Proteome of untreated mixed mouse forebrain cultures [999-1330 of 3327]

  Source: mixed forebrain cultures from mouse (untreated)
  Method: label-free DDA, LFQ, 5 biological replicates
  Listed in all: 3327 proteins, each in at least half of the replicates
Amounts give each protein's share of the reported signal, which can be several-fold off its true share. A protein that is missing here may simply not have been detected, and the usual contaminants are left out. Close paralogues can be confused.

| gene name | protein name | share (%) |
| --- | --- | --- |
| Ppp2r5e | Serine/threonine-protein phosphatase 2A 56 kDa regulatory subunit epsilon isoform | 0.013 |
| Mars1 | Methionine--tRNA ligase, cytoplasmic | 0.013 |
| Lrrc8a | Volume-regulated anion channel subunit LRRC8A | 0.013 |
| Alcam | CD166 antigen | 0.013 |
| Atad3a | ATPase family AAA domain-containing protein 3A | 0.013 |
| Mapre3 | Microtubule-associated protein RP/EB family member 3 | 0.013 |
| Gdpd1 | Lysophospholipase D GDPD1 | 0.013 |
| Capza1 | F-actin-capping protein subunit alpha-1 | 0.013 |
| Txn2 | Thioredoxin, mitochondrial | 0.013 |
| Hmox2 | Heme oxygenase 2 | 0.013 |
| Scarb2 | Lysosome membrane protein 2 | 0.013 |
| Dnaja3 | DnaJ homolog subfamily A member 3, mitochondrial | 0.013 |
| Adam22 | Disintegrin and metalloproteinase domain-containing protein 22 | 0.013 |
| Atcay | Caytaxin | 0.013 |
| Tollip | Toll-interacting protein | 0.013 |
| Rps14 | Small ribosomal subunit protein uS11 | 0.013 |
| Khsrp | Far upstream element-binding protein 2 | 0.013 |
| Nnt | NAD(P) transhydrogenase, mitochondrial | 0.013 |
| Mtcl3 | Microtubule cross-linking factor 3 | 0.013 |
| Eloc | Elongin-C | 0.013 |
| Hspa4l | Heat shock 70 kDa protein 4L | 0.013 |
| Ntrk2 | BDNF/NT-3 growth factors receptor | 0.013 |
| H1-0 | Histone H1.0 | 0.013 |
| Copa | Coatomer subunit alpha | 0.013 |
| Ugp2 | UTP--glucose-1-phosphate uridylyltransferase | 0.013 |
| Sirt2 | NAD-dependent protein deacetylase sirtuin-2 | 0.013 |
| Mbp | Myelin basic protein | 0.013 |
| Tpt1 | Translationally-controlled tumor protein | 0.013 |
| Rab3b | Ras-related protein Rab-3B | 0.013 |
| Slc38a3 | Sodium-coupled neutral amino acid transporter 3 | 0.013 |
| Erp44 | Endoplasmic reticulum resident protein 44 | 0.013 |
| Akr1b1 | Aldo-keto reductase family 1 member B1 | 0.012 |
| Cltb | Clathrin light chain B | 0.012 |
| Rab4a | Ras-related protein Rab-4A | 0.012 |
| Uso1 | General vesicular transport factor p115 | 0.012 |
| Nipsnap2 | Protein NipSnap homolog 2 | 0.012 |
| Dcx | Neuronal migration protein doublecortin | 0.012 |
| Gpt2 | Alanine aminotransferase 2 | 0.012 |
| Dap3 | Small ribosomal subunit protein mS29 | 0.012 |
| Bckdhb | 2-oxoisovalerate dehydrogenase subunit beta, mitochondrial | 0.012 |
| Ykt6 | Synaptobrevin homolog YKT6 | 0.012 |
| Hp1bp3 | Heterochromatin protein 1-binding protein 3 | 0.012 |
| Ptprd | Receptor-type tyrosine-protein phosphatase delta | 0.012 |
| Lrrc7 | Leucine-rich repeat-containing protein 7 | 0.012 |
| Rims1 | Regulating synaptic membrane exocytosis protein 1 | 0.012 |
| Slc27a4 | Long-chain fatty acid transport protein 4 | 0.012 |
| Syn3 | Synapsin-3 | 0.012 |
| Cadm3 | Cell adhesion molecule 3 | 0.012 |
| Rps6 | Small ribosomal subunit protein eS6 | 0.012 |
| Ncs1 | Neuronal calcium sensor 1 | 0.012 |
| Akap12 | A-kinase anchor protein 12 | 0.012 |
| Dpp3 | Dipeptidyl peptidase 3 | 0.012 |
| Caskin1 | Caskin-1 | 0.012 |
| Cops6 | COP9 signalosome complex subunit 6 | 0.012 |
| Strn | Striatin | 0.012 |
| Hnrnph2 | Heterogeneous nuclear ribonucleoprotein H2 | 0.012 |
| Lman1 | Protein ERGIC-53 | 0.012 |
| Atox1 | Copper transport protein ATOX1 | 0.012 |
| Tmx3 | Protein disulfide-isomerase TMX3 | 0.012 |
| Ndrg1 | Protein NDRG1 | 0.012 |
| Dync1li2 | Cytoplasmic dynein 1 light intermediate chain 2 | 0.012 |
| Txndc5 | Thioredoxin domain-containing protein 5 | 0.012 |
| Vps29 | Vacuolar protein sorting-associated protein 29 | 0.012 |
| Sarm1 | NAD(+) hydrolase SARM1 | 0.012 |
| U2af1 | Splicing factor U2AF 35 kDa subunit | 0.012 |
| Eef1b | Elongation factor 1-beta | 0.012 |
| Elob | Elongin-B | 0.012 |
| Srsf1 | Serine/arginine-rich splicing factor 1 | 0.012 |
| Lgi1 | Leucine-rich glioma-inactivated protein 1 | 0.012 |
| Hmgcs1 | Hydroxymethylglutaryl-CoA synthase, cytoplasmic | 0.012 |
| Ppfia2 | Liprin-alpha-2 | 0.012 |
| Ide | Insulin-degrading enzyme | 0.012 |
| Gnb5 | Guanine nucleotide-binding protein subunit beta-5 | 0.012 |
| Mccc2 | Methylcrotonoyl-CoA carboxylase beta chain, mitochondrial | 0.012 |
| Lamtor3 | Ragulator complex protein LAMTOR3 | 0.012 |
| Hsdl1 | Inactive hydroxysteroid dehydrogenase-like protein 1 | 0.012 |
| C2cd2l | Phospholipid transfer protein C2CD2L | 0.012 |
| Lin7a | Protein lin-7 homolog A | 0.012 |
| Mgll | Monoglyceride lipase | 0.012 |
| Dnm2 | Dynamin-2 | 0.012 |
| Qdpr | Dihydropteridine reductase | 0.012 |
| Atxn10 | Ataxin-10 | 0.012 |
| Naxd | ATP-dependent (S)-NAD(P)H-hydrate dehydratase | 0.012 |
| Cox15 | Heme A synthase COX15 | 0.012 |
| Cadm4 | Cell adhesion molecule 4 | 0.012 |
| Slc39a10 | Zinc transporter ZIP10 | 0.012 |
| Ruvbl1 | RuvB-like 1 | 0.012 |
| Rars1 | Arginine--tRNA ligase, cytoplasmic | 0.012 |
| Nop58 | Nucleolar protein 58 | 0.011 |
| Prps2 | Ribose-phosphate pyrophosphokinase 2 | 0.011 |
| Pcyox1l | Prenylcysteine oxidase 1-like | 0.011 |
| Rab6b | Ras-related protein Rab-6B | 0.011 |
| Scamp3 | Secretory carrier-associated membrane protein 3 | 0.011 |
| Hadh | Hydroxyacyl-coenzyme A dehydrogenase, mitochondrial | 0.011 |
| Eif3l | Eukaryotic translation initiation factor 3 subunit L | 0.011 |
| Ctsb | Cathepsin B | 0.011 |
| Faah | Fatty-acid amide hydrolase 1 | 0.011 |
| Gk | Glycerol kinase | 0.011 |
| Lamtor1 | Ragulator complex protein LAMTOR1 | 0.011 |
| Cacybp | Calcyclin-binding protein | 0.011 |
| Gabrb3 | Gamma-aminobutyric acid receptor subunit beta-3 | 0.011 |
| Madd | MAP kinase-activating death domain protein | 0.011 |
| Lta4h | Leukotriene A-4 hydrolase | 0.011 |
| Eif4g2 | Eukaryotic translation initiation factor 4 gamma 2 | 0.011 |
| Ptpa | Serine/threonine-protein phosphatase 2A activator | 0.011 |
| Aldh7a1 | Alpha-aminoadipic semialdehyde dehydrogenase | 0.011 |
| Cnpy2 | Protein canopy homolog 2 | 0.011 |
| Lingo1 | Leucine-rich repeat and immunoglobulin-like domain-containing nogo receptor-interacting protein 1 | 0.011 |
| Apoo | MICOS complex subunit Mic26 | 0.011 |
| Slc6a7 | Sodium-dependent proline transporter | 0.011 |
| Abhd6 | Monoacylglycerol lipase ABHD6 | 0.011 |
| Xpnpep1 | Xaa-Pro aminopeptidase 1 | 0.011 |
| Erp29 | Endoplasmic reticulum resident protein 29 | 0.011 |
| Rbm25 | RNA-binding protein 25 | 0.011 |
| Aldh3a2 | Aldehyde dehydrogenase family 3 member A2 | 0.011 |
| Nudc | Nuclear migration protein nudC | 0.011 |
| Oxr1 | Oxidation resistance protein 1 | 0.011 |
| Arf6 | ADP-ribosylation factor 6 | 0.011 |
| Diras2 | GTP-binding protein Di-Ras2 | 0.011 |
| Tpm1 | Tropomyosin alpha-1 chain | 0.011 |
| Ptrh2 | Peptidyl-tRNA hydrolase 2, mitochondrial | 0.011 |
| Adgrl1 | Adhesion G protein-coupled receptor L1 | 0.011 |
| Ahcy | Adenosylhomocysteinase | 0.011 |
| Phyhipl | Phytanoyl-CoA hydroxylase-interacting protein-like | 0.011 |
| Hmox1 | Heme oxygenase 1 | 0.011 |
| Ak2 | Adenylate kinase 2, mitochondrial | 0.011 |
| Actr3b | Actin-related protein 3B | 0.011 |
| Impa1 | Inositol monophosphatase 1 | 0.011 |
| Pafah1b3 | Platelet-activating factor acetylhydrolase IB subunit alpha1 | 0.011 |
| Twf2 | Twinfilin-2 | 0.011 |
| Sh3glb2 | Endophilin-B2 | 0.011 |
| Asns | Asparagine synthetase [glutamine-hydrolyzing] | 0.011 |
| Dpp10 | Inactive dipeptidyl peptidase 10 | 0.011 |
| Nedd8 | Ubiquitin-like protein NEDD8 | 0.011 |
| Camk4 | Calcium/calmodulin-dependent protein kinase type IV | 0.011 |
| Prnp | Major prion protein | 0.011 |
| Stt3b | Dolichyl-diphosphooligosaccharide--protein glycosyltransferase subunit STT3B | 0.011 |
| Pa2g4 | Proliferation-associated protein 2G4 | 0.01 |
| Gja1 | Gap junction alpha-1 protein | 0.01 |
| Tmx4 | Thioredoxin-related transmembrane protein 4 | 0.01 |
| Syngr1 | Synaptogyrin-1 | 0.01 |
| Rpl10/Rpl10l | Large ribosomal subunit protein uL16 | 0.01 |
| Fkbp4 | Peptidyl-prolyl cis-trans isomerase FKBP4 | 0.01 |
| Khdrbs1 | KH domain-containing, RNA-binding, signal transduction-associated protein 1 | 0.01 |
| Aimp1 | Aminoacyl tRNA synthase complex-interacting multifunctional protein 1 | 0.01 |
| Nap1l1 | Nucleosome assembly protein 1-like 1 | 0.01 |
| Arhgap1 | Rho GTPase-activating protein 1 | 0.01 |
| Src | Proto-oncogene tyrosine-protein kinase Src | 0.01 |
| Ppm1a | Protein phosphatase 1A | 0.01 |
| Hectd4 | HECT domain E3 ubiquitin protein ligase 4 | 0.01 |
| Tmed7 | Transmembrane emp24 domain-containing protein 7 | 0.01 |
| Sptbn4 | Spectrin beta chain | 0.01 |
| Mtarc2 | Mitochondrial amidoxime reducing component 2 | 0.01 |
| Ndufb3 | NADH dehydrogenase [ubiquinone] 1 beta subcomplex subunit 3 | 0.01 |
| Bphl | Serine hydrolase BPHL | 0.01 |
| Eea1 | Early endosome antigen 1 | 0.01 |
| Vps45 | Vacuolar protein sorting-associated protein 45 | 0.01 |
| Hip1r | Huntingtin-interacting protein 1-related protein | 0.01 |
| Csnk2a2 | Casein kinase II subunit alpha' | 0.01 |
| Ndufb9 | NADH dehydrogenase [ubiquinone] 1 beta subcomplex subunit 9 | 0.01 |
| Pafah1b2 | Platelet-activating factor acetylhydrolase IB subunit alpha2 | 0.01 |
| Sec61g | Protein transport protein Sec61 subunit gamma | 0.01 |
| Tmx2 | Thioredoxin-related transmembrane protein 2 | 0.01 |
| RTRAF | RNA transcription, translation and transport factor protein | 0.01 |
| Epn1 | Epsin-1 | 0.01 |
| Ssb | Lupus La protein homolog | 0.01 |
| Nop56 | Nucleolar protein 56 | 0.01 |
| Ndufb11 | NADH dehydrogenase [ubiquinone] 1 beta subcomplex subunit 11, mitochondrial | 0.01 |
| Upf1 | Regulator of nonsense transcripts 1 | 0.01 |
| Cox6b1 | Cytochrome c oxidase subunit 6B1 | 0.01 |
| Reep2 | Receptor expression-enhancing protein 2 | 0.01 |
| Crym | Ketimine reductase mu-crystallin | 0.01 |
| Glod4 | Glyoxalase domain-containing protein 4 | 0.01 |
| Csde1 | Cold shock domain-containing protein E1 | 0.0099 |
| Nme1 | Nucleoside diphosphate kinase A | 0.0099 |
| Ap3m1 | AP-3 complex subunit mu-1 | 0.0099 |
| Cars1 | Cysteine--tRNA ligase, cytoplasmic | 0.0099 |
| Scamp5 | Secretory carrier-associated membrane protein 5 | 0.0099 |
| Mal2 | Protein MAL2 | 0.0099 |
| Txnrd1 | Thioredoxin reductase 1, cytoplasmic | 0.0099 |
| Fxr1 | RNA-binding protein FXR1 | 0.0099 |
| Pitrm1 | Presequence protease, mitochondrial | 0.0099 |
| Armc1 | Armadillo repeat-containing protein 1 | 0.0099 |
| Gdap1 | Ganglioside-induced differentiation-associated protein 1 | 0.0098 |
| Asrgl1 | Isoaspartyl peptidase/L-asparaginase | 0.0098 |
| Mlec | Malectin | 0.0098 |
| Pdcd6ip | Programmed cell death 6-interacting protein | 0.0098 |
| Tjp1 | Tight junction protein 1 | 0.0098 |
| Sar1b | Small COPII coat GTPase SAR1B | 0.0098 |
| Csnk2b | Casein kinase II subunit beta | 0.0098 |
| Zc2hc1a | Zinc finger C2HC domain-containing protein 1A | 0.0098 |
| Mtch1 | Mitochondrial carrier homolog 1 | 0.0098 |
| Rps24 | Small ribosomal subunit protein eS24 | 0.0097 |
| Eif3i | Eukaryotic translation initiation factor 3 subunit I | 0.0097 |
| Ranbp1 | Ran-specific GTPase-activating protein | 0.0097 |
| Cpt1a | Carnitine O-palmitoyltransferase 1, liver isoform | 0.0097 |
| Hibadh | 3-hydroxyisobutyrate dehydrogenase, mitochondrial | 0.0097 |
| Mrpl43 | Large ribosomal subunit protein mL43 | 0.0096 |
| Rpl13a | Large ribosomal subunit protein uL13 | 0.0096 |
| Gng12 | Guanine nucleotide-binding protein G(I)/G(S)/G(O) subunit gamma-12 | 0.0096 |
| Clip1 | CAP-Gly domain-containing linker protein 1 | 0.0096 |
| Igsf8 | Immunoglobulin superfamily member 8 | 0.0096 |
| Itga6 | Integrin alpha-6 | 0.0096 |
| Nav1 | Neuron navigator 1 | 0.0096 |
| Gspt1 | Eukaryotic peptide chain release factor GTP-binding subunit ERF3A | 0.0096 |
| Hmgb1 | High mobility group protein B1 | 0.0096 |
| Ptges3 | Prostaglandin E synthase 3 | 0.0096 |
| Fsd1 | Fibronectin type III and SPRY domain-containing protein 1 | 0.0096 |
| Cul2 | Cullin-2 | 0.0096 |
| Emc7 | Endoplasmic reticulum membrane protein complex subunit 7 | 0.0095 |
| Cab39 | Calcium-binding protein 39 | 0.0095 |
| Hpcal1 | Hippocalcin-like protein 1 | 0.0095 |
| Adh5 | Alcohol dehydrogenase class-3 | 0.0095 |
| Eif3d | Eukaryotic translation initiation factor 3 subunit D | 0.0095 |
| Dad1 | Dolichyl-diphosphooligosaccharide--protein glycosyltransferase subunit DAD1 | 0.0095 |
| Hip1 | Huntingtin-interacting protein 1 | 0.0095 |
| Tpd52l2 | Tumor protein D54 | 0.0095 |
| Prkacb | cAMP-dependent protein kinase catalytic subunit beta | 0.0095 |
| Drg2 | Developmentally-regulated GTP-binding protein 2 | 0.0095 |
| Ppp1ca | Serine/threonine-protein phosphatase PP1-alpha catalytic subunit | 0.0095 |
| Dnajc11 | DnaJ homolog subfamily C member 11 | 0.0095 |
| Anxa5 | Annexin A5 | 0.0095 |
| Mecp2 | Methyl-CpG-binding protein 2 | 0.0095 |
| Erh | Enhancer of rudimentary homolog | 0.0095 |
| Agap2 | Arf-GAP with GTPase, ANK repeat and PH domain-containing protein 2 | 0.0094 |
| Tom1 | Target of Myb1 membrane trafficking protein | 0.0094 |
| U2af2 | Splicing factor U2AF 65 kDa subunit | 0.0094 |
| Pcsk1n | ProSAAS | 0.0094 |
| Rpl15 | Large ribosomal subunit protein eL15 | 0.0094 |
| Plbd2 | Putative phospholipase B-like 2 | 0.0094 |
| Git1 | ARF GTPase-activating protein GIT1 | 0.0094 |
| Nipsnap1 | Protein NipSnap homolog 1 | 0.0094 |
| Mapk3 | Mitogen-activated protein kinase 3 | 0.0094 |
| Glrx5 | Glutaredoxin-related protein 5, mitochondrial | 0.0093 |
| Fech | Ferrochelatase, mitochondrial | 0.0093 |
| Clpp | ATP-dependent Clp protease proteolytic subunit, mitochondrial | 0.0093 |
| Pitpnb | Phosphatidylinositol transfer protein beta isoform | 0.0093 |
| Ndufb1 | NADH dehydrogenase [ubiquinone] 1 beta subcomplex subunit 1 | 0.0093 |
| Nmt2 | Glycylpeptide N-tetradecanoyltransferase 2 | 0.0093 |
| Glo1 | Lactoylglutathione lyase | 0.0093 |
| Cul3 | Cullin-3 | 0.0093 |
| Magoh/Magohb | Protein mago nashi homolog | 0.0092 |
| Mtor | Serine/threonine-protein kinase mTOR | 0.0092 |
| Gpc4 | Glypican-4 | 0.0092 |
| Ppme1 | Protein phosphatase methylesterase 1 | 0.0092 |
| Epm2aip1 | EPM2A-interacting protein 1 | 0.0092 |
| Rpl35 | Large ribosomal subunit protein uL29 | 0.0091 |
| Camsap3 | Calmodulin-regulated spectrin-associated protein 3 | 0.0091 |
| Lnpep | Leucyl-cystinyl aminopeptidase | 0.0091 |
| Rps17 | Small ribosomal subunit protein eS17 | 0.0091 |
| Arpc5l | Actin-related protein 2/3 complex subunit 5-like protein | 0.0091 |
| Pitpnm1 | Membrane-associated phosphatidylinositol transfer protein 1 | 0.0091 |
| Cnksr2 | Connector enhancer of kinase suppressor of ras 2 | 0.0091 |
| Rab5a | Ras-related protein Rab-5A | 0.0091 |
| Prune1 | Exopolyphosphatase PRUNE1 | 0.009 |
| Bcl2l13 | Bcl-2-like protein 13 | 0.009 |
| Iqsec1 | IQ motif and SEC7 domain-containing protein 1 | 0.009 |
| Prmt8 | Protein arginine N-methyltransferase 8 | 0.009 |
| Ppp1cc | Serine/threonine-protein phosphatase PP1-gamma catalytic subunit | 0.009 |
| Ybx1 | Y-box-binding protein 1 | 0.009 |
| Nenf | Neudesin | 0.009 |
| Sbf1 | Myotubularin-related protein 5 | 0.009 |
| Cotl1 | Coactosin-like protein | 0.009 |
| Gria1 | Glutamate receptor 1 | 0.009 |
| Rmdn3 | Regulator of microtubule dynamics protein 3 | 0.009 |
| Cox7a2l | Cytochrome c oxidase subunit 7A2-like, mitochondrial | 0.009 |
| Gnb4 | Guanine nucleotide-binding protein subunit beta-4 | 0.0089 |
| Kalrn | Kalirin | 0.0089 |
| Farsa | Phenylalanine--tRNA ligase alpha subunit | 0.0089 |
| Fbxo2 | F-box only protein 2 | 0.0089 |
| Osbpl8 | Oxysterol-binding protein-related protein 8 | 0.0089 |
| Serbp1 | SERPINE1 mRNA-binding protein 1 | 0.0089 |
| Rpl24 | Large ribosomal subunit protein eL24 | 0.0089 |
| Arhgef7 | Rho guanine nucleotide exchange factor 7 | 0.0089 |
| Tmed4 | Transmembrane emp24 domain-containing protein 4 | 0.0088 |
| Xpo1 | Exportin-1 | 0.0088 |
| Prps1 | Ribose-phosphate pyrophosphokinase 1 | 0.0088 |
| Crot | Peroxisomal carnitine O-octanoyltransferase | 0.0088 |
| Ilf3 | Interleukin enhancer-binding factor 3 | 0.0088 |
| Afdn | Afadin | 0.0088 |
| Aldh9a1 | 4-trimethylaminobutyraldehyde dehydrogenase | 0.0088 |
| Smap1 | Stromal membrane-associated protein 1 | 0.0088 |
| Sel1l | Protein sel-1 homolog 1 | 0.0087 |
| Armc6 | Armadillo repeat-containing protein 6 | 0.0087 |
| Adam23 | Disintegrin and metalloproteinase domain-containing protein 23 | 0.0087 |
| Kidins220 | Kinase D-interacting substrate of 220 kDa | 0.0087 |
| Nptxr | Neuronal pentraxin receptor | 0.0087 |
| Ggt7 | Glutathione hydrolase 7 | 0.0087 |
| Nlgn2 | Neuroligin-2 | 0.0087 |
| Emc8 | ER membrane protein complex subunit 8 | 0.0087 |
| Hars1 | Histidine--tRNA ligase, cytoplasmic | 0.0087 |
| Atp6ap1 | V-type proton ATPase subunit S1 | 0.0086 |
| Cdk5 | Cyclin-dependent kinase 5 | 0.0086 |
| Tmem38a | Trimeric intracellular cation channel type A | 0.0086 |
| Psmd14 | 26S proteasome non-ATPase regulatory subunit 14 | 0.0086 |
| Eml2 | Echinoderm microtubule-associated protein-like 2 | 0.0086 |
| Ndufs8 | NADH dehydrogenase [ubiquinone] iron-sulfur protein 8, mitochondrial | 0.0086 |
| Chchd3 | MICOS complex subunit Mic19 | 0.0086 |
| Rcn1 | Reticulocalbin-1 | 0.0086 |
| Bag6 | Large proline-rich protein BAG6 | 0.0086 |
| Rheb | GTP-binding protein Rheb | 0.0085 |
| Lasp1 | LIM and SH3 domain protein 1 | 0.0085 |
| Gstk1 | Glutathione S-transferase kappa 1 | 0.0085 |
| Pgam5 | Serine/threonine-protein phosphatase PGAM5, mitochondrial | 0.0085 |
| Nedd4 | E3 ubiquitin-protein ligase NEDD4 | 0.0085 |
| Clptm1 | Putative lipid scramblase CLPTM1 | 0.0085 |
| Cdc37 | Hsp90 co-chaperone Cdc37 | 0.0085 |
| Rps18 | Small ribosomal subunit protein uS13 | 0.0085 |
| Arhgap35 | Rho GTPase-activating protein 35 | 0.0084 |
| Ppm1e | Protein phosphatase 1E | 0.0084 |
| Pak3 | Serine/threonine-protein kinase PAK 3 | 0.0084 |
| Tmem35a | Novel acetylcholine receptor chaperone | 0.0084 |
| Mrps22 | Small ribosomal subunit protein mS22 | 0.0084 |
| Cyp51a1 | Lanosterol 14-alpha demethylase | 0.0084 |
| Manf | Mesencephalic astrocyte-derived neurotrophic factor | 0.0084 |
| Dctn4 | Dynactin subunit 4 | 0.0083 |
| Mccc1 | Methylcrotonoyl-CoA carboxylase subunit alpha, mitochondrial | 0.0083 |
| Efhd2 | EF-hand domain-containing protein D2 | 0.0083 |
| Strn4 | Striatin-4 | 0.0083 |
| Top1 | DNA topoisomerase 1 | 0.0083 |
| Adsl | Adenylosuccinate lyase | 0.0083 |
| Rpl23a | Large ribosomal subunit protein uL23 | 0.0083 |
| Dag1 | Dystroglycan 1 | 0.0083 |
| Ttc19 | Tetratricopeptide repeat protein 19, mitochondrial | 0.0083 |
| Fads2 | Acyl-CoA 6-desaturase | 0.0082 |
| Ap1g1 | AP-1 complex subunit gamma-1 | 0.0082 |
| Htra1 | Serine protease HTRA1 | 0.0082 |
| Gna13 | Guanine nucleotide-binding protein subunit alpha-13 | 0.0082 |
| Spcs2 | Signal peptidase complex subunit 2 | 0.0082 |
| Atp6v1g1 | V-type proton ATPase subunit G 1 | 0.0082 |
| Rbm14 | RNA-binding protein 14 | 0.0082 |
| Calb1 | Calbindin | 0.0082 |